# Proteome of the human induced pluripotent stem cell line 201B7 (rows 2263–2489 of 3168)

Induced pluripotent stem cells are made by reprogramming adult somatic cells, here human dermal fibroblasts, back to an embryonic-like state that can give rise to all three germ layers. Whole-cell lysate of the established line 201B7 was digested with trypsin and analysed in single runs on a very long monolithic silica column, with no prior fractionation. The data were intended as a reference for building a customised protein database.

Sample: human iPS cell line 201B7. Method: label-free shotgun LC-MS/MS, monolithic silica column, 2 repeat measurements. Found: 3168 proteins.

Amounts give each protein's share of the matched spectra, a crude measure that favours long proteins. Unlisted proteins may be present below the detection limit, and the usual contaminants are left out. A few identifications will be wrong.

gene	name	amount (ppm)
SALL1	Sal-like protein 1	71
INS	Insulin	71
NUP37	Nucleoporin Nup37	71
KIF20A	Kinesin-like protein KIF20A	71
ERG28	Ergosterol biosynthetic protein 28 homolog	71
PGP	Glycerol-3-phosphate phosphatase	71
PTPN6	Tyrosine-protein phosphatase non-receptor type 6	71
PMEL	Melanocyte protein PMEL	71
ABHD12	Lysophosphatidylserine lipase ABHD12	71
MED24	Mediator of RNA polymerase II transcription subunit 24	71
UHRF1	E3 ubiquitin-protein ligase UHRF1	71
NUP58	Nucleoporin p58/p45	71
ILKAP	Integrin-linked kinase-associated serine/threonine phosphatase 2C	71
CDC23	Cell division cycle protein 23 homolog	71
SDR39U1	Epimerase family protein SDR39U1	71
MLLT11	Protein AF1q	71
COPS8	COP9 signalosome complex subunit 8	71
PLS1	Plastin-1	71
SORT1	Sortilin	71
DERL1	Derlin-1	70
DCTN4	Dynactin subunit 4	70
DNAJC13	DnaJ homolog subfamily C member 13	70
LLGL1	Lethal(2) giant larvae protein homolog 1	70
GNAQ	Guanine nucleotide-binding protein G(q) subunit alpha	70
RPP40	Ribonuclease P protein subunit p40	70
THOP1	Thimet oligopeptidase	70
RBMXL1	RNA binding motif protein, X-linked-like-1	70
IWS1	Protein IWS1 homolog	70
HMGXB4	HMG domain-containing protein 4	70
RTN3	Reticulon-3	70
ANAPC1	Anaphase-promoting complex subunit 1	70
MIA3	Transport and Golgi organization protein 1 homolog	70
SH3BP1	SH3 domain-binding protein 1	70
ISOC1	Isochorismatase domain-containing protein 1	70
PTPN23	Tyrosine-protein phosphatase non-receptor type 23	70
NUP35	Nucleoporin NUP35	70
GABPA	GA-binding protein alpha chain	70
PTGIS	Prostacyclin synthase	70
PFDN4	Prefoldin subunit 4	70
TACO1	Translational activator of cytochrome c oxidase 1	70
ATP5ME	ATP synthase F(0) complex subunit e, mitochondrial	70
GNG5	Guanine nucleotide-binding protein G(I)/G(S)/G(O) subunit gamma-5	70
SLC39A7	Zinc transporter SLC39A7	70
MAP4K4	Mitogen-activated protein kinase kinase kinase kinase 4	70
NDUFA6	NADH dehydrogenase [ubiquinone] 1 alpha subcomplex subunit 6	70
LDAH	Lipid droplet-associated hydrolase	70
TRIP13	Pachytene checkpoint protein 2 homolog	70
NECTIN2	Nectin-2	70
WASHC5	WASH complex subunit 5	70
ATP6AP2	Renin receptor	70
POLR1G	DNA-directed RNA polymerase I subunit RPA34	70
PBXIP1	Pre-B-cell leukemia transcription factor-interacting protein 1	63
CLPX	ATP-dependent clpX-like chaperone, mitochondrial	63
SRBD1	S1 RNA-binding domain-containing protein 1	63
AGO1	Protein argonaute-1	62
ARAP1	Arf-GAP with Rho-GAP domain, ANK repeat and PH domain-containing protein 1	62
SBNO1	Protein strawberry notch homolog 1	62
SDCBP	Syntenin-1	62
RANBP3	Ran-binding protein 3	62
SCYL1	N-terminal kinase-like protein	62
ITM2C	Integral membrane protein 2C	62
NUFIP2	FMR1-interacting protein NUFIP2	62
PGM2L1	Glucose 1,6-bisphosphate synthase	62
MGST3	Glutathione S-transferase 3, mitochondrial	62
PRPF38B	Pre-mRNA-splicing factor 38B	62
PPIL4	Peptidyl-prolyl cis-trans isomerase-like 4	62
DPH5	Diphthine methyl ester synthase	62
TXLNG	Gamma-taxilin	62
ARMC1	Armadillo repeat-containing protein 1	62
NHP2	H/ACA ribonucleoprotein complex subunit 2	62
CISD2	CDGSH iron-sulfur domain-containing protein 2	62
CLIP2	CAP-Gly domain-containing linker protein 2	62
METTL13	eEF1A lysine and N-terminal methyltransferase	62
MRPS23	Small ribosomal subunit protein mS23	62
IRGQ	Immunity-related GTPase family Q protein	62
DHRS7	Dehydrogenase/reductase SDR family member 7	62
TTC19	Tetratricopeptide repeat protein 19, mitochondrial	62
FOXRED1	FAD-dependent oxidoreductase domain-containing protein 1	62
TOMM20	Mitochondrial import receptor subunit TOM20 homolog	61
CDKAL1	Threonylcarbamoyladenosine tRNA methylthiotransferase	61
CENPH	Centromere protein H	61
MYDGF	Myeloid-derived growth factor	61
NARS2	Asparaginyl-tRNA synthetase	61
MRPS30	Large ribosomal subunit protein mL65	61
DRG2	Developmentally-regulated GTP-binding protein 2	61
OTX2	Homeobox protein OTX2	61
CHMP1B	Charged multivesicular body protein 1b	61
CRLF3	Cytokine receptor-like factor 3	61
HMGN1	Non-histone chromosomal protein HMG-14	61
CDK2AP1	Cyclin-dependent kinase 2-associated protein 1	61
POLR2L	DNA-directed RNA polymerases I, II, and III subunit RPABC5	61
SH3BGRL3	SH3 domain-binding glutamic acid-rich-like protein 3	61
METTL16	RNA N(6)-adenosine-methyltransferase METTL16	61
SLC4A7	Sodium bicarbonate cotransporter 3	61
PBX1	Pre-B-cell leukemia transcription factor 1	61
SLC44A2	Choline transporter-like protein 2	61
BACC1	BPTF-associated chromatin complex component 1	61
SMG7	Nonsense-mediated mRNA decay factor SMG7	61
C12orf57	Protein C10	61
CDCA8	Borealin	61
QRICH1	Transcriptional regulator QRICH1	61
PPIL1	Peptidyl-prolyl cis-trans isomerase-like 1	61
RCOR3	REST corepressor 3	61
UFSP2	Ufm1-specific protease 2	61
BDH2	Dehydrogenase/reductase SDR family member 6	61
CCDC12	Coiled-coil domain-containing protein 12	61
COX6C	Cytochrome c oxidase subunit 6C	61
DOLPP1	Dolichyldiphosphatase 1	61
TXN2	Thioredoxin, mitochondrial	61
EIF2B2	Translation initiation factor eIF2B subunit beta	61
SLC25A22	Mitochondrial glutamate carrier 1	61
PDE12	2',5'-phosphodiesterase 12	61
THOC3	THO complex subunit 3	61
UQCRQ	Cytochrome b-c1 complex subunit 8	61
ANXA1	Annexin A1	61
IRF3	Interferon regulatory factor 3	61
TARS2	Threonine--tRNA ligase, mitochondrial	61
GFUS	GDP-L-fucose synthase	61
GPX8	Probable glutathione peroxidase 8	61
M6PR	Cation-dependent mannose-6-phosphate receptor	61
SMARCD2	SWI/SNF-related matrix-associated actin-dependent regulator of chromatin subfamily D member 2	61
NCAPG2	Condensin-2 complex subunit G2	61
NCSTN	Nicastrin	61
MRPL17	Large ribosomal subunit protein bL17m	61
CWC15	Spliceosome-associated protein CWC15 homolog	61
PPAN	Suppressor of SWI4 1 homolog	61
SPATS2L	SPATS2-like protein	61
MRPL46	Large ribosomal subunit protein mL46	61
GSS	Glutathione synthetase	61
VPS16	Vacuolar protein sorting-associated protein 16 homolog	61
CPOX	Oxygen-dependent coproporphyrinogen-III oxidase, mitochondrial	61
MRPL11	Large ribosomal subunit protein uL11m	61
GSPT2	Eukaryotic peptide chain release factor GTP-binding subunit ERF3B	61
CIAO1	Probable cytosolic iron-sulfur protein assembly protein CIAO1	61
EXOC4	Exocyst complex component 4	61
PITHD1	PITH domain-containing protein 1	61
PQBP1	Polyglutamine-binding protein 1	61
WDR5	WD repeat-containing protein 5	61
NVL	Nuclear valosin-containing protein-like	61
SPARC	SPARC	61
MAD2L2	Mitotic spindle assembly checkpoint protein MAD2B	61
RBPJ	Recombining binding protein suppressor of hairless	61
PDPR	Pyruvate dehydrogenase phosphatase regulatory subunit, mitochondrial	61
ZC3HAV1	Zinc finger CCCH-type antiviral protein 1	61
SEC16A	Protein transport protein Sec16A	61
NCDN	Neurochondrin	61
EXOC5	Exocyst complex component 5	61
RAB4A	Ras-related protein Rab-4A	61
NQO2	Ribosyldihydronicotinamide dehydrogenase [quinone]	61
RABL6	Rab-like protein 6	61
PAK1IP1	p21-activated protein kinase-interacting protein 1	61
NDUFB9	NADH dehydrogenase [ubiquinone] 1 beta subcomplex subunit 9	61
PRKAG1	5'-AMP-activated protein kinase subunit gamma-1	61
PARD3	Partitioning defective 3 homolog	61
MINPP1	Multiple inositol polyphosphate phosphatase 1	61
LYPLAL1	Lysophospholipase-like protein 1	61
HLTF	Helicase-like transcription factor	61
PI4KA	Phosphatidylinositol 4-kinase alpha	61
ACSS3	Acyl-CoA synthetase short-chain family member 3, mitochondrial	61
NIPSNAP2	Protein NipSnap homolog 2	61
BAG5	BAG family molecular chaperone regulator 5	61
CZIB	CXXC motif containing zinc binding protein	61
BRD3	Bromodomain-containing protein 3	61
UPF3B	Regulator of nonsense transcripts 3B	61
GSTM2	Glutathione S-transferase Mu 2	61
PRKCD	Protein kinase C delta type	61
UBE2E1	Ubiquitin-conjugating enzyme E2 E1	61
DIAPH2	Protein diaphanous homolog 2	61
EPB41L5	Band 4.1-like protein 5	61
NAF1	H/ACA ribonucleoprotein complex non-core subunit NAF1	61
SETD3	Actin-histidine N-methyltransferase	61
WTAP	Pre-mRNA-splicing regulator WTAP	61
ANO10	Anoctamin-10	61
KIF23	Kinesin-like protein KIF23	61
PPP3R1	Calcineurin subunit B type 1	61
RIMOC1	RAB7A-interacting MON1-CCZ1 complex subunit 1	61
PPIH	Peptidyl-prolyl cis-trans isomerase H	61
IVNS1ABP	Influenza virus NS1A-binding protein	61
BAG4	BAG family molecular chaperone regulator 4	61
CD81	CD81 antigen	61
EXOC2	Exocyst complex component 2	61
FAM136A	Protein FAM136A	61
SCAF8	SR-related and CTD-associated factor 8	61
MED11	Mediator of RNA polymerase II transcription subunit 11	61
ZNF217	Zinc finger protein 217	61
RAB5A	Ras-related protein Rab-5A	61
EDC3	Enhancer of mRNA-decapping protein 3	61
GSK3A	Glycogen synthase kinase-3 alpha	61
KIN	DNA/RNA-binding protein KIN17	61
RHOT1	Mitochondrial Rho GTPase 1	61
TRAPPC11	Trafficking protein particle complex subunit 11	61
TMEM205	Transmembrane protein 205	61
PRPSAP1	Phosphoribosyl pyrophosphate synthase-associated protein 1	61
SREK1	Splicing regulatory glutamine/lysine-rich protein 1	61
CDCA2	Cell division cycle-associated protein 2	61
TRIP10	Cdc42-interacting protein 4	61
DHFR	Dihydrofolate reductase	61
SMAP	Small acidic protein	61
FDXR	NADPH:adrenodoxin oxidoreductase, mitochondrial	61
RCL1	RNA 3'-terminal phosphate cyclase-like protein	61
POLA2	DNA polymerase alpha subunit B	60
FGF2	Fibroblast growth factor 2	60
XAB2	Pre-mRNA-splicing factor SYF1	60
SMARCC2	SWI/SNF complex subunit SMARCC2	60
MICAL1	[F-actin]-monooxygenase MICAL1	60
SNX27	Sorting nexin-27	60
LSG1	Large subunit GTPase 1 homolog	60
DHX37	Probable ATP-dependent RNA helicase DHX37	60
CIP2A	Protein CIP2A	60
ZNF326	DBIRD complex subunit ZNF326	60
NDC80	Kinetochore protein NDC80 homolog	60
CALB1	Calbindin	52
UCK2	Uridine-cytidine kinase 2	52
VPS45	Vacuolar protein sorting-associated protein 45	52
PDHX	Pyruvate dehydrogenase protein X component, mitochondrial	52
REEP5	Receptor expression-enhancing protein 5	52
SAFB2	Scaffold attachment factor B2	52
MORF4L1	Mortality factor 4-like protein 1	52
DNAJB11	DnaJ homolog subfamily B member 11	52
CHCHD2	Coiled-coil-helix-coiled-coil-helix domain-containing protein 2	52
PTGR1	Prostaglandin reductase 1	52
CD59	CD59 glycoprotein	52
RHEB	GTP-binding protein Rheb	52
ENSA	Alpha-endosulfine	52
EBP	3-beta-hydroxysteroid-Delta(8),Delta(7)-isomerase	52
SPTBN2	Spectrin beta chain, non-erythrocytic 2	52
ACTBL2	Beta-actin-like protein 2	52